Protein content of isolated glomeruli from control mouse kidneys (rows 1–139 of 8386)

Glomeruli were isolated from the kidneys of mice that received PBS as controls in an immunization study. The glomerulus is the kidney's filtration unit. It is built from capillary endothelium, mesangial cells and podocytes, whose foot processes are bridged by the nephrin-containing slit diaphragm.

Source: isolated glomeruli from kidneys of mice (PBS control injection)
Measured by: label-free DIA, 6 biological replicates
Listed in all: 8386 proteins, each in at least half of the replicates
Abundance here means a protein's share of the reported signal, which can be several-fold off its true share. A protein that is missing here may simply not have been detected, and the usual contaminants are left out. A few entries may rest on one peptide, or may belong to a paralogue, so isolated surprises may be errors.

{"Rank": 1, "Gene": "H4c1", "Name": "Histone H4", "Share (%)": 5.7}
{"Rank": 2, "Gene": "Atp5f1a", "Name": "ATP synthase F(1) complex subunit alpha, mitochondrial", "Share (%)": 2.4}
{"Rank": 3, "Gene": "H3c1", "Name": "Histone H3.1", "Share (%)": 2.2}
{"Rank": 4, "Gene": "H2ac4/H2ac6/H2ac7/…", "Name": "Histone H2A type 1-B", "Share (%)": 1.7}
{"Rank": 5, "Gene": "Atp1a1", "Name": "Sodium/potassium-transporting ATPase subunit alpha-1", "Share (%)": 1.2}
{"Rank": 6, "Gene": "H1-3", "Name": "Histone H1.3", "Share (%)": 1.2}
{"Rank": 7, "Gene": "Vim", "Name": "Vimentin", "Share (%)": 1}
{"Rank": 8, "Gene": "H1-1", "Name": "Histone H1.1", "Share (%)": 1}
{"Rank": 9, "Gene": "Hspe1", "Name": "10 kDa heat shock protein, mitochondrial", "Share (%)": 0.79}
{"Rank": 10, "Gene": "Actb", "Name": "Actin, cytoplasmic 1", "Share (%)": 0.77}
{"Rank": 11, "Gene": "Prdx5", "Name": "Peroxiredoxin-5, mitochondrial", "Share (%)": 0.73}
{"Rank": 12, "Gene": "H1-4", "Name": "Histone H1.4", "Share (%)": 0.73}
{"Rank": 13, "Gene": "Actn4", "Name": "Alpha-actinin-4", "Share (%)": 0.66}
{"Rank": 14, "Gene": "Msn", "Name": "Moesin", "Share (%)": 0.61}
{"Rank": 15, "Gene": "H2bc7", "Name": "Histone H2B type 1-F/J/L", "Share (%)": 0.6}
{"Rank": 16, "Gene": "Lmna", "Name": "Prelamin-A/C", "Share (%)": 0.59}
{"Rank": 17, "Gene": "Acsm2", "Name": "Acyl-coenzyme A synthetase ACSM2, mitochondrial", "Share (%)": 0.56}
{"Rank": 18, "Gene": "Atp5f1b", "Name": "ATP synthase F(1) complex catalytic subunit beta, mitochondrial", "Share (%)": 0.55}
{"Rank": 19, "Gene": "Atp5f1d", "Name": "ATP synthase F(1) complex subunit delta, mitochondrial", "Share (%)": 0.52}
{"Rank": 20, "Gene": "Acta2", "Name": "Actin, aortic smooth muscle", "Share (%)": 0.51}
{"Rank": 21, "Gene": "Cox6b1", "Name": "Cytochrome c oxidase subunit 6B1", "Share (%)": 0.48}
{"Rank": 22, "Gene": "Aldh4a1", "Name": "Delta-1-pyrroline-5-carboxylate dehydrogenase, mitochondrial", "Share (%)": 0.48}
{"Rank": 23, "Gene": "Acat1", "Name": "Acetyl-CoA acetyltransferase, mitochondrial", "Share (%)": 0.46}
{"Rank": 24, "Gene": "Hspd1", "Name": "60 kDa heat shock protein, mitochondrial", "Share (%)": 0.44}
{"Rank": 25, "Gene": "Slc25a5", "Name": "ADP/ATP translocase 2", "Share (%)": 0.43}
{"Rank": 26, "Gene": "Aldob", "Name": "Fructose-bisphosphate aldolase B", "Share (%)": 0.4}
{"Rank": 27, "Gene": "Atp5po", "Name": "ATP synthase peripheral stalk subunit OSCP, mitochondrial", "Share (%)": 0.4}
{"Rank": 28, "Gene": "Cox4i1", "Name": "Cytochrome c oxidase subunit 4 isoform 1, mitochondrial", "Share (%)": 0.39}
{"Rank": 29, "Gene": "Aco2", "Name": "Aconitate hydratase, mitochondrial", "Share (%)": 0.39}
{"Rank": 30, "Gene": "Etfb", "Name": "Electron transfer flavoprotein subunit beta", "Share (%)": 0.38}
{"Rank": 31, "Gene": "Tpm3", "Name": "Tropomyosin alpha-3 chain", "Share (%)": 0.37}
{"Rank": 32, "Gene": "Gapdh", "Name": "Glyceraldehyde-3-phosphate dehydrogenase", "Share (%)": 0.35}
{"Rank": 33, "Gene": "Nherf2", "Name": "Na(+)/H(+) exchange regulatory cofactor NHE-RF2", "Share (%)": 0.35}
{"Rank": 34, "Gene": "Itgb1", "Name": "Integrin beta-1", "Share (%)": 0.35}
{"Rank": 35, "Gene": "Synpo", "Name": "Synaptopodin", "Share (%)": 0.34}
{"Rank": 36, "Gene": "Vdac1", "Name": "Non-selective voltage-gated ion channel VDAC1", "Share (%)": 0.32}
{"Rank": 37, "Gene": "Hspg2", "Name": "Basement membrane-specific heparan sulfate proteoglycan core protein", "Share (%)": 0.32}
{"Rank": 38, "Gene": "Sdhb", "Name": "Succinate dehydrogenase [ubiquinone] iron-sulfur subunit, mitochondrial", "Share (%)": 0.32}
{"Rank": 39, "Gene": "Cox5a", "Name": "Cytochrome c oxidase subunit 5A, mitochondrial", "Share (%)": 0.3}
{"Rank": 40, "Gene": "Akr1a1", "Name": "Aldo-keto reductase family 1 member A1", "Share (%)": 0.29}
{"Rank": 41, "Gene": "Mdh2", "Name": "Malate dehydrogenase, mitochondrial", "Share (%)": 0.29}
{"Rank": 42, "Gene": "Hspa1a", "Name": "Heat shock 70 kDa protein 1A", "Share (%)": 0.29}
{"Rank": 43, "Gene": "Mdh1", "Name": "Malate dehydrogenase, cytoplasmic", "Share (%)": 0.29}
{"Rank": 44, "Gene": "Aldh2", "Name": "Aldehyde dehydrogenase, mitochondrial", "Share (%)": 0.28}
{"Rank": 45, "Gene": "Vdac2", "Name": "Non-selective voltage-gated ion channel VDAC2", "Share (%)": 0.27}
{"Rank": 46, "Gene": "Prdx1", "Name": "Peroxiredoxin-1", "Share (%)": 0.26}
{"Rank": 47, "Gene": "Atp5f1e", "Name": "ATP synthase F(1) complex subunit epsilon, mitochondrial", "Share (%)": 0.25}
{"Rank": 48, "Gene": "Tinag", "Name": "SMB domain-containing protein", "Share (%)": 0.24}
{"Rank": 49, "Gene": "Ass1", "Name": "Argininosuccinate synthase", "Share (%)": 0.24}
{"Rank": 50, "Gene": "Uqcrc1", "Name": "Cytochrome b-c1 complex subunit 1, mitochondrial", "Share (%)": 0.24}
{"Rank": 51, "Gene": "H1-0", "Name": "Histone H1.0", "Share (%)": 0.24}
{"Rank": 52, "Gene": "Rida", "Name": "2-iminobutanoate/2-iminopropanoate deaminase", "Share (%)": 0.24}
{"Rank": 53, "Gene": "Decr1", "Name": "2,4-dienoyl-CoA reductase [(3E)-enoyl-CoA-producing], mitochondrial", "Share (%)": 0.24}
{"Rank": 54, "Gene": "Gpx1", "Name": "Glutathione peroxidase 1", "Share (%)": 0.23}
{"Rank": 55, "Gene": "Hnrnpa2b1", "Name": "Heterogeneous nuclear ribonucleoproteins A2/B1", "Share (%)": 0.23}
{"Rank": 56, "Gene": "Gatm", "Name": "Glycine amidinotransferase, mitochondrial", "Share (%)": 0.23}
{"Rank": 57, "Gene": "Atp5pd", "Name": "ATP synthase peripheral stalk subunit d, mitochondrial", "Share (%)": 0.23}
{"Rank": 58, "Gene": "Ndufa4", "Name": "Cytochrome c oxidase subunit NDUFA4", "Share (%)": 0.23}
{"Rank": 59, "Gene": "Ethe1", "Name": "Persulfide dioxygenase ETHE1, mitochondrial", "Share (%)": 0.23}
{"Rank": 60, "Gene": "Pdia3", "Name": "Protein disulfide-isomerase A3", "Share (%)": 0.22}
{"Rank": 61, "Gene": "Vcl", "Name": "Vinculin", "Share (%)": 0.21}
{"Rank": 62, "Gene": "Etfa", "Name": "Electron transfer flavoprotein subunit alpha, mitochondrial", "Share (%)": 0.21}
{"Rank": 63, "Gene": "Acadm", "Name": "Medium-chain specific acyl-CoA dehydrogenase, mitochondrial", "Share (%)": 0.21}
{"Rank": 64, "Gene": "Hba", "Name": "Hemoglobin subunit alpha", "Share (%)": 0.21}
{"Rank": 65, "Gene": "Nme2", "Name": "Nucleoside diphosphate kinase B", "Share (%)": 0.2}
{"Rank": 66, "Gene": "Acaa2", "Name": "3-ketoacyl-CoA thiolase, mitochondrial", "Share (%)": 0.2}
{"Rank": 67, "Gene": "Atp1b1", "Name": "Sodium/potassium-transporting ATPase subunit beta-1", "Share (%)": 0.2}
{"Rank": 68, "Gene": "Acsm1", "Name": "Acyl-coenzyme A synthetase ACSM1, mitochondrial", "Share (%)": 0.2}
{"Rank": 69, "Gene": "Got2", "Name": "Aspartate aminotransferase, mitochondrial", "Share (%)": 0.19}
{"Rank": 70, "Gene": "Eef1a1", "Name": "Elongation factor 1-alpha 1", "Share (%)": 0.19}
{"Rank": 71, "Gene": "Macroh2a1", "Name": "Core histone macro-H2A.1", "Share (%)": 0.19}
{"Rank": 72, "Gene": "Cox6c", "Name": "Cytochrome c oxidase subunit 6C", "Share (%)": 0.19}
{"Rank": 73, "Gene": "Tinagl1", "Name": "Tubulointerstitial nephritis antigen-like", "Share (%)": 0.19}
{"Rank": 74, "Gene": "Suclg1", "Name": "Succinate--CoA ligase [ADP/GDP-forming] subunit alpha, mitochondrial", "Share (%)": 0.19}
{"Rank": 75, "Gene": "Psap", "Name": "Prosaposin", "Share (%)": 0.19}
{"Rank": 76, "Gene": "Nid1", "Name": "Nidogen-1", "Share (%)": 0.18}
{"Rank": 77, "Gene": "Alb", "Name": "Albumin", "Share (%)": 0.18}
{"Rank": 78, "Gene": "Hint2", "Name": "Adenosine 5'-monophosphoramidase HINT2", "Share (%)": 0.18}
{"Rank": 79, "Gene": "Myl12b", "Name": "Myosin regulatory light chain 12B", "Share (%)": 0.18}
{"Rank": 80, "Gene": "Gpx3", "Name": "Glutathione peroxidase 3", "Share (%)": 0.18}
{"Rank": 81, "Gene": "Col18a1", "Name": "Collagen alpha-1(XVIII) chain", "Share (%)": 0.17}
{"Rank": 82, "Gene": "Aldh6a1", "Name": "Methylmalonate-semialdehyde/malonate-semialdehyde dehydrogenase [acylating], mitochondrial", "Share (%)": 0.17}
{"Rank": 83, "Gene": "Dld", "Name": "Dihydrolipoyl dehydrogenase, mitochondrial", "Share (%)": 0.17}
{"Rank": 84, "Gene": "Tufm", "Name": "Elongation factor Tu, mitochondrial", "Share (%)": 0.17}
{"Rank": 85, "Gene": "Calr", "Name": "Calreticulin", "Share (%)": 0.17}
{"Rank": 86, "Gene": "Idh2", "Name": "Isocitrate dehydrogenase [NADP], mitochondrial", "Share (%)": 0.17}
{"Rank": 87, "Gene": "Calm1/Calm2/Calm3", "Name": "Calmodulin-1", "Share (%)": 0.16}
{"Rank": 88, "Gene": "Myh10", "Name": "Myosin-10", "Share (%)": 0.16}
{"Rank": 89, "Gene": "Dhrs4", "Name": "Dehydrogenase/reductase SDR family member 4", "Share (%)": 0.16}
{"Rank": 90, "Gene": "Gnai2", "Name": "Guanine nucleotide-binding protein G(i) subunit alpha-2", "Share (%)": 0.16}
{"Rank": 91, "Gene": "Ldhd", "Name": "Probable D-lactate dehydrogenase, mitochondrial", "Share (%)": 0.16}
{"Rank": 92, "Gene": "Sptbn1", "Name": "Spectrin beta chain, non-erythrocytic 1", "Share (%)": 0.16}
{"Rank": 93, "Gene": "Hsp90b1", "Name": "Endoplasmin", "Share (%)": 0.16}
{"Rank": 94, "Gene": "Myh9", "Name": "Myosin-9", "Share (%)": 0.16}
{"Rank": 95, "Gene": "Cycs", "Name": "Cytochrome c, somatic", "Share (%)": 0.16}
{"Rank": 96, "Gene": "Cald1", "Name": "Caldesmon 1", "Share (%)": 0.16}
{"Rank": 97, "Gene": "Glud1", "Name": "Glutamate dehydrogenase 1, mitochondrial", "Share (%)": 0.16}
{"Rank": 98, "Gene": "Sptan1", "Name": "Spectrin alpha chain, non-erythrocytic 1", "Share (%)": 0.15}
{"Rank": 99, "Gene": "Uqcrb", "Name": "Cytochrome b-c1 complex subunit 7", "Share (%)": 0.15}
{"Rank": 100, "Gene": "Pecr", "Name": "Peroxisomal trans-2-enoyl-CoA reductase", "Share (%)": 0.15}
{"Rank": 101, "Gene": "Ppia", "Name": "Peptidyl-prolyl cis-trans isomerase A", "Share (%)": 0.15}
{"Rank": 102, "Gene": "Rps25", "Name": "Small ribosomal subunit protein eS25", "Share (%)": 0.15}
{"Rank": 103, "Gene": "Hspa8", "Name": "Heat shock cognate 71 kDa protein", "Share (%)": 0.15}
{"Rank": 104, "Gene": "Srsf3", "Name": "Serine/arginine-rich splicing factor 3", "Share (%)": 0.15}
{"Rank": 105, "Gene": "Mtco2", "Name": "Cytochrome c oxidase subunit 2", "Share (%)": 0.15}
{"Rank": 106, "Gene": "Podxl", "Name": "Podocalyxin", "Share (%)": 0.15}
{"Rank": 107, "Gene": "Hadh", "Name": "Hydroxyacyl-coenzyme A dehydrogenase, mitochondrial", "Share (%)": 0.15}
{"Rank": 108, "Gene": "Ogdh", "Name": "2-oxoglutarate dehydrogenase complex component E1", "Share (%)": 0.15}
{"Rank": 109, "Gene": "Hspa9", "Name": "Stress-70 protein, mitochondrial", "Share (%)": 0.15}
{"Rank": 110, "Gene": "Nherf1", "Name": "Na(+)/H(+) exchange regulatory cofactor NHE-RF1", "Share (%)": 0.15}
{"Rank": 111, "Gene": "Uqcrfs1", "Name": "Cytochrome b-c1 complex subunit Rieske, mitochondrial", "Share (%)": 0.15}
{"Rank": 112, "Gene": "Ak2", "Name": "Adenylate kinase 2, mitochondrial", "Share (%)": 0.15}
{"Rank": 113, "Gene": "Sod1", "Name": "Superoxide dismutase [Cu-Zn]", "Share (%)": 0.14}
{"Rank": 114, "Gene": "Acot1", "Name": "Acyl-coenzyme A thioesterase 1", "Share (%)": 0.14}
{"Rank": 115, "Gene": "Lyz2", "Name": "Lysozyme C-2", "Share (%)": 0.14}
{"Rank": 116, "Gene": "Sdha", "Name": "Succinate dehydrogenase [ubiquinone] flavoprotein subunit, mitochondrial", "Share (%)": 0.14}
{"Rank": 117, "Gene": "Myl6", "Name": "Myosin light polypeptide 6", "Share (%)": 0.14}
{"Rank": 118, "Gene": "Pdzk1", "Name": "Na(+)/H(+) exchange regulatory cofactor NHE-RF3", "Share (%)": 0.14}
{"Rank": 119, "Gene": "Rpl6", "Name": "Large ribosomal subunit protein eL6", "Share (%)": 0.14}
{"Rank": 120, "Gene": "Pc", "Name": "Pyruvate carboxylase, mitochondrial", "Share (%)": 0.14}
{"Rank": 121, "Gene": "Cyc1", "Name": "Cytochrome c1, heme protein, mitochondrial", "Share (%)": 0.14}
{"Rank": 122, "Gene": "Hsp90ab1", "Name": "Heat shock protein HSP 90-beta", "Share (%)": 0.14}
{"Rank": 123, "Gene": "Itga3", "Name": "Integrin alpha-3", "Share (%)": 0.14}
{"Rank": 124, "Gene": "Ezr", "Name": "Ezrin", "Share (%)": 0.14}
{"Rank": 125, "Gene": "Cdh16", "Name": "Cadherin-16", "Share (%)": 0.13}
{"Rank": 126, "Gene": "Shmt2", "Name": "Serine hydroxymethyltransferase, mitochondrial", "Share (%)": 0.13}
{"Rank": 127, "Gene": "Hsd17b4", "Name": "Peroxisomal multifunctional enzyme type 2", "Share (%)": 0.13}
{"Rank": 128, "Gene": "Oxct1", "Name": "Succinyl-CoA:3-ketoacid coenzyme A transferase 1, mitochondrial", "Share (%)": 0.13}
{"Rank": 129, "Gene": "H2ac20", "Name": "Histone H2A type 2-C", "Share (%)": 0.13}
{"Rank": 130, "Gene": "Flna", "Name": "Filamin-A", "Share (%)": 0.13}
{"Rank": 131, "Gene": "Idh3a", "Name": "Isocitrate dehydrogenase [NAD] subunit alpha, mitochondrial", "Share (%)": 0.13}
{"Rank": 132, "Gene": "Ugt2b1", "Name": "UDP-glucuronosyltransferase", "Share (%)": 0.13}
{"Rank": 133, "Gene": "Slc25a4", "Name": "ADP/ATP translocase 1", "Share (%)": 0.13}
{"Rank": 134, "Gene": "Dpp4", "Name": "Dipeptidyl peptidase 4", "Share (%)": 0.12}
{"Rank": 135, "Gene": "Ndufs1", "Name": "NADH-ubiquinone oxidoreductase 75 kDa subunit, mitochondrial", "Share (%)": 0.12}
{"Rank": 136, "Gene": "Agrn", "Name": "Agrin", "Share (%)": 0.12}
{"Rank": 137, "Gene": "Rps20", "Name": "Small ribosomal subunit protein uS10", "Share (%)": 0.12}
{"Rank": 138, "Gene": "Uqcrh", "Name": "Cytochrome b-c1 complex subunit 6, mitochondrial", "Share (%)": 0.12}
{"Rank": 139, "Gene": "Tpi1", "Name": "Triosephosphate isomerase", "Share (%)": 0.12}

Beside histones and mitochondrial enzymes, the top of the list holds podocyte and basement-membrane proteins such as alpha-actinin-4, synaptopodin, vimentin and perlecan (Hspg2), along with smooth muscle actin from the vascular pole. Proximal tubule enzymes such as Acsm2, aldolase B, Aldh4a1 and argininosuccinate synthase also rank highly, which shows that tubule fragments were carried over during glomerular isolation.